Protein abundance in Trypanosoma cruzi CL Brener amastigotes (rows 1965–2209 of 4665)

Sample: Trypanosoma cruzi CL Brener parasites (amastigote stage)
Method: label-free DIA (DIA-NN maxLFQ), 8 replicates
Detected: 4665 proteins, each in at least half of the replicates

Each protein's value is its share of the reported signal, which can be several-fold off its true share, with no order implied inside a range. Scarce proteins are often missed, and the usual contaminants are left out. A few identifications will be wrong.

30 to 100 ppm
Arp3 Actin-related protein 3
KATNA1 Katanin p60 ATPase-containing subunit A1
Tc00.1047053399389.10 Uncharacterized protein
Tc00.1047053413605.10 Kinesin, putative
Tc00.1047053440099.19 Dynein regulatory complex protein 12
Tc00.1047053479379.9 Dynein heavy chain, putative
Tc00.1047053484311.10 Calpain-like cysteine peptidase, putative
Tc00.1047053503521.10 Uncharacterized protein
Tc00.1047053503595.10 Uncharacterized protein
Tc00.1047053503679.10 Aspartate aminotransferase
Tc00.1047053503789.70 Uncharacterized protein
Tc00.1047053503809.20 Peroxisome assembly protein, putative
Tc00.1047053503835.30 Alpha N-terminal protein methyltransferase 1
Tc00.1047053503899.70 WW domain-containing protein
Tc00.1047053503917.14 Diphthine--ammonia ligase
Tc00.1047053503939.40 Dynein assembly factor 2, axonemal homolog
Tc00.1047053504047.40 Kinesin, putative
Tc00.1047053504105.110 Uncharacterized protein
Tc00.1047053504109.110 Cleavage and polyadenylation specificity factor subunit 2
Tc00.1047053504109.80 WD repeat-containing protein 19
Tc00.1047053504111.20 Methionine aminopeptidase
Tc00.1047053504131.140 URB1 C-terminal domain-containing protein
Tc00.1047053504153.200 Radial spoke head protein 9 homolog
Tc00.1047053504203.60 DNA-J protein, putative
Tc00.1047053504257.70 valine--tRNA ligase
Tc00.1047053504425.90 Aldose 1-epimerase
Tc00.1047053504867.90 Glycerol-3-phosphate acyltransferase, putative
Tc00.1047053505965.30 4-hydroxybenzoate polyprenyltransferase, mitochondrial
Tc00.1047053506125.20 BAR domain-containing protein
Tc00.1047053506127.80 Adenylyltransferase and sulfurtransferase MOCS3 homolog
Tc00.1047053506211.240 Clathrin light chain
Tc00.1047053506231.10 Trans-sialidase, putative
Tc00.1047053506239.20 Peptidase M24 domain-containing protein
Tc00.1047053506247.270 Replication factor C, subunit 5, putative
Tc00.1047053506287.20 Uncharacterized protein
Tc00.1047053506297.20 Uncharacterized protein
Tc00.1047053506297.30 Sister chromatid cohesion protein
Tc00.1047053506301.50 Succinyl-CoA:3-ketoacid-coenzyme A transferase
Tc00.1047053506351.70 Uncharacterized protein
Tc00.1047053506405.140 Transmembrane 9 superfamily member
Tc00.1047053506425.10 Serine carboxypeptidase S28, putative
Tc00.1047053506459.270 Uncharacterized protein
Tc00.1047053506479.50 rRNA biogenesis protein, putative
Tc00.1047053506503.120 RNA helicase
Tc00.1047053506517.149 ACB domain-containing protein
Tc00.1047053506525.104 AP complex subunit sigma
Tc00.1047053506529.50 type I protein arginine methyltransferase
Tc00.1047053506533.70 Uncharacterized protein
Tc00.1047053506559.290 Uncharacterized protein
Tc00.1047053506573.60 WW domain-containing protein
Tc00.1047053506585.70 NADPH--hemoprotein reductase
Tc00.1047053506595.149 Retrotransposon hot spot (RHS) protein, putative
Tc00.1047053506621.60 Acyl-CoA binding protein, putative
Tc00.1047053506625.110 DNA topoisomerase type IB small subunit, putative
Tc00.1047053506625.210 Uncharacterized protein
Tc00.1047053506679.110 Dynein heavy chain, putative
Tc00.1047053506679.220 DDT domain-containing protein
Tc00.1047053506773.70 Transcription modulator/accessory protein, putative
Tc00.1047053506797.60 Uncharacterized protein
Tc00.1047053506815.40 RanBP2-type domain-containing protein
Tc00.1047053506825.100 Uncharacterized protein
Tc00.1047053506829.90 Uncharacterized protein
Tc00.1047053506835.140 Tetratricopeptide repeat domain 5
Tc00.1047053506835.60 Calmodulin, putative
Tc00.1047053506855.80 V-type proton ATPase subunit H
Tc00.1047053506855.90 Structural maintenance of chromosomes protein
Tc00.1047053506871.140 Cleavage and polyadenylation specificity factor, putative
Tc00.1047053506925.260 non-specific serine/threonine protein kinase
Tc00.1047053506929.30 Uncharacterized protein
Tc00.1047053506943.160 Eukaryotic translation initiation factor 3 subunit 7-like protein, putative
Tc00.1047053506947.40 Peroxisomal ATPase PEX6
Tc00.1047053507011.200 Dihydroxyacetone kinase 1-like, putative
Tc00.1047053507011.30 CRAL-TRIO domain-containing protein
Tc00.1047053507021.70 HD domain-containing protein
Tc00.1047053507031.90 Arginase, putative
Tc00.1047053507063.100 DNA polymerase
Tc00.1047053507063.150 Uncharacterized protein
Tc00.1047053507207.19 FtsJ cell division protein, putative
Tc00.1047053507221.70 Uncharacterized protein
Tc00.1047053507277.30 DUF3456 domain-containing protein
Tc00.1047053507511.30 RNA guanylyltransferase, putative
Tc00.1047053507513.20 DNA helicase
Tc00.1047053507625.10 Retrotransposon hot spot (RHS) protein, putative
Tc00.1047053507641.230 Uncharacterized protein
Tc00.1047053507669.190 Enkurin domain-containing protein
Tc00.1047053507669.220 J domain-containing protein
Tc00.1047053507669.70 Dynein intermediate chain, putative
Tc00.1047053507669.84 ATP-dependent DEAD/H RNA helicase, putative
Tc00.1047053507709.70 Cns1/TTC4 wheel domain-containing protein
Tc00.1047053507715.40 GTP-binding elongation factor Tu family, putative
Tc00.1047053507715.70 BEACH domain-containing protein
Tc00.1047053507763.10 Uncharacterized protein
Tc00.1047053507765.140 Uncharacterized protein
Tc00.1047053507765.30 Uncharacterized protein
Tc00.1047053507771.20 Uncharacterized protein
Tc00.1047053507787.80 Paraflagellar rod component
Tc00.1047053507793.10 Non-canonical E2 ubiquitin-conjugating enzyme C-terminal domain-containing protein
Tc00.1047053507807.10 VWFA domain-containing protein
Tc00.1047053507811.20 AP-3 complex subunit delta
Tc00.1047053507811.30 Probable eukaryotic initiation factor 4A
Tc00.1047053507837.40 CHORD domain-containing protein
Tc00.1047053507883.80 Adenylate kinase, putative
Tc00.1047053507949.4 Cytidine triphosphate synthase, putative
Tc00.1047053508085.10 GMP synthase, putative
Tc00.1047053508139.20 Dispersed gene family protein 1 (DGF-1), putative
Tc00.1047053508153.120 Ubiquitin carboxyl-terminal hydrolase
Tc00.1047053508153.230 EF-hand domain-containing protein
Tc00.1047053508153.300 Uncharacterized protein
Tc00.1047053508173.170 non-specific serine/threonine protein kinase
Tc00.1047053508173.47 Autophagy-related protein
Tc00.1047053508177.110 cystathionine beta-synthase
Tc00.1047053508177.64 Uncharacterized protein
Tc00.1047053508181.50 Uncharacterized protein
Tc00.1047053508307.150 Uncharacterized protein
Tc00.1047053508307.80 RNA-editing substrate-binding complex 8 protein HEAT repeats domain-containing protein
Tc00.1047053508321.50 tRNA-binding domain-containing protein
Tc00.1047053508355.40 Choline/carnitine O-acetyltransferase, putative
Tc00.1047053508409.320 Uncharacterized protein
Tc00.1047053508409.60 Protein phosphatase inhibitor 2
Tc00.1047053508461.10 Present in the outer mitochondrial membrane proteome 6
Tc00.1047053508461.320 PRP8 protein homologue, putative
Tc00.1047053508479.274 DNL-type domain-containing protein
Tc00.1047053508501.250 Thymidylate kinase-like domain-containing protein
Tc00.1047053508567.60 Uncharacterized protein
Tc00.1047053508647.110 Archaic Translocase of outer membrane 14 kDa subunit
Tc00.1047053508693.90 Peroxisomal ATPase PEX1
Tc00.1047053508737.194 Actin-related protein 2/3 complex subunit 4
Tc00.1047053508739.80 Uncharacterized protein
Tc00.1047053508787.10 Uncharacterized protein
Tc00.1047053508817.140 NET1-associated nuclear protein 1 (U3 small nucleolar RNA-associated protein 17)
Tc00.1047053508823.152 Uncharacterized protein
Tc00.1047053508827.100 Splicing factor 3B subunit 1, putative
Tc00.1047053508857.70 FAD/NAD(P)-binding domain-containing protein
Tc00.1047053508891.30 Uncharacterized protein
Tc00.1047053508899.100 Cytochrome c oxidase assembly protein COX19
Tc00.1047053508951.70 Major vault protein
Tc00.1047053508989.70 Uncharacterized protein
Tc00.1047053509017.30 Vacuolar ATP synthase subunit D, putative
Tc00.1047053509023.10 EF-hand domain-containing protein
Tc00.1047053509039.10 Uncharacterized protein
Tc00.1047053509039.20 Bystin, putative
Tc00.1047053509053.160 Succinate dehydrogenase assembly factor 2, mitochondrial
Tc00.1047053509073.30 Ubiquitin hydrolase, putative
Tc00.1047053509099.30 Paraflagellar rod protein, putative
Tc00.1047053509125.10 Mannosyltransferase-like protein, putative
Tc00.1047053509127.70 Nop14-like family
Tc00.1047053509219.20 Retrotransposon hot spot (RHS) protein, putative
Tc00.1047053509233.80 Heat shock protein DnaJ, putative
Tc00.1047053509319.40 Golgi apparatus membrane protein TVP23 homolog
Tc00.1047053509395.90 Proteasome assembly chaperone 3
Tc00.1047053509445.30 Farnesyl synthetase, putative
Tc00.1047053509453.50 Serine/threonine-protein phosphatase
Tc00.1047053509453.70 Protein transport protein Sec24C, putative
Tc00.1047053509455.100 Exonuclease domain-containing protein
Tc00.1047053509583.19 Dynein heavy chain, putative
Tc00.1047053509601.110 STAS domain-containing protein
Tc00.1047053509601.90 Pyridoxal phosphate homeostasis protein
Tc00.1047053509607.10 Ubiquitin-conjugating enzyme E2, putative
Tc00.1047053509645.10 Uncharacterized protein
Tc00.1047053509647.70 guanylate kinase
Tc00.1047053509651.10 Uncharacterized protein
Tc00.1047053509669.90 UV excision repair protein RAD23
Tc00.1047053509671.40 ATP synthase mitochondrial F1 complex assembly factor 1
Tc00.1047053509741.40 Longin domain-containing protein
Tc00.1047053509747.40 Macro domain-containing protein
Tc00.1047053509799.30 G-actin binding protein, putative
Tc00.1047053509825.30 Uncharacterized protein
Tc00.1047053509937.180 tyrosine--tRNA ligase
Tc00.1047053509965.180 RNA-binding protein, putative
Tc00.1047053509965.40 Ubiquitin hydrolase, putative
Tc00.1047053509989.10 non-specific serine/threonine protein kinase
Tc00.1047053510073.50 Elongation factor 1-gamma (EF-1-gamma), putative
Tc00.1047053510087.110 MYND-type domain-containing protein
Tc00.1047053510101.130 inositol-polyphosphate 5-phosphatase
Tc00.1047053510105.210 Mitochondrial ATP-dependent zinc metallopeptidase, putative
Tc00.1047053510123.60 60S ribosome subunit biogenesis protein NIP7 homolog
Tc00.1047053510167.4 Uncharacterized protein
Tc00.1047053510241.110 Pescadillo homolog
Tc00.1047053510265.40 RRM domain-containing protein
Tc00.1047053510303.220 Uncharacterized protein
Tc00.1047053510329.210 Serine/threonine protein kinase, putative
Tc00.1047053510329.280 Protein farnesyltransferase/geranylgeranyltransferase type-1 subunit alpha
Tc00.1047053510331.10 Trans-sialidase, putative
Tc00.1047053510355.210 Uncharacterized protein
Tc00.1047053510431.150 ABC transporter, putative
Tc00.1047053510431.220 Histone-binding protein RBBP4-like N-terminal domain-containing protein
Tc00.1047053510449.10 Dispersed gene family protein 1 (DGF-1), putative
Tc00.1047053510513.40 Swiss Army Knife RNA repair protein HAD domain-containing protein
Tc00.1047053510533.130 Uncharacterized protein
Tc00.1047053510535.10 Uncharacterized protein
Tc00.1047053510593.10 Uncharacterized protein
Tc00.1047053510593.30 Uncharacterized protein
Tc00.1047053510595.4 Uncharacterized protein
Tc00.1047053510609.34 Uncharacterized protein
Tc00.1047053510663.40 CFAP410 C-terminal domain-containing protein
Tc00.1047053510719.280 Uncharacterized protein
Tc00.1047053510729.210 C3H1-type domain-containing protein
Tc00.1047053510735.60 Uncharacterized protein
Tc00.1047053510747.34 Uncharacterized protein
Tc00.1047053510747.90 Uncharacterized protein
Tc00.1047053510755.70 Pru domain-containing protein
Tc00.1047053510889.170 Uncharacterized protein
Tc00.1047053510901.210 Uncharacterized protein
Tc00.1047053510955.10 SET domain-containing protein
Tc00.1047053510963.70 Actin-related protein 2/3 complex subunit 3
Tc00.1047053511045.50 Nucleoside diphosphate kinase
Tc00.1047053511215.50 Mitochondrial DNA topoisomerase II
Tc00.1047053511249.44 Vacuolar transporter chaperone, putative
Tc00.1047053511249.50 Ubiquinone biosynthesis protein
Tc00.1047053511267.30 ethanolamine-phosphate cytidylyltransferase
Tc00.1047053511277.110 Citrate synthase
Tc00.1047053511283.90 Glycylpeptide N-tetradecanoyltransferase
Tc00.1047053511289.100 Guanine nucleotide-binding protein-like 3 N-terminal domain-containing protein
Tc00.1047053511301.120 AAA+ ATPase domain-containing protein
Tc00.1047053511303.34 Macro domain-containing protein
Tc00.1047053511307.10 Kinesin, putative
Tc00.1047053511317.30 Regulator of nonsense transcripts 1, putative
Tc00.1047053511329.10 Calpain-like cysteine peptidase, putative
Tc00.1047053511367.310 RTR1-type domain-containing protein
Tc00.1047053511391.90 Transmembrane 9 superfamily member
Tc00.1047053511393.20 Rhomboid-like protein, putative
Tc00.1047053511393.79/Tc00.1047053505071.119 Anamorsin homolog 1
Tc00.1047053511409.50 Cilia- and flagella-associated protein 45
Tc00.1047053511419.80 Phosphatidylinositol-4-phosphate 5-kinase related
Tc00.1047053511421.60 Deoxyhypusine synthase, putative
Tc00.1047053511429.10 Transmembrane protein, conserved
Tc00.1047053511445.20 Radial spoke protein 3, putative
Tc00.1047053511467.30 Mitochondrial import inner membrane translocase subunit TIM50
Tc00.1047053511491.20 Uncharacterized protein
Tc00.1047053511491.40 TBC1 domain family member 23
Tc00.1047053511507.39 Intraflagellar transport (IFT) protein, putative
Tc00.1047053511511.159 Zinc-finger protein, putative
Tc00.1047053511577.140 Uncharacterized protein
Tc00.1047053511577.50 Endo-beta-N-acetylglucosaminidase, putative
Tc00.1047053511585.40 DNA-damage inducible protein DDI1-like protein, putative
Tc00.1047053511589.180 Transmembrane protein
Tc00.1047053511589.260 Glycyl-tRNA synthetase, putative
Tc00.1047053511627.120 Aldo/keto reductase, putative
Tc00.1047053511661.10 WW domain-containing protein
Tc00.1047053511761.60 Phosphoribulokinase/uridine kinase domain-containing protein
Tc00.1047053511801.70 Uncharacterized protein
Tc00.1047053511867.209 Dynein heavy chain, putative
Tc00.1047053511907.270 Ubiquitin-conjugating enzyme E2, putative
Tc00.1047053511909.60 Thioredoxin-like fold domain-containing protein
Tc00.1047053511911.110 ATP-dependent RNA helicase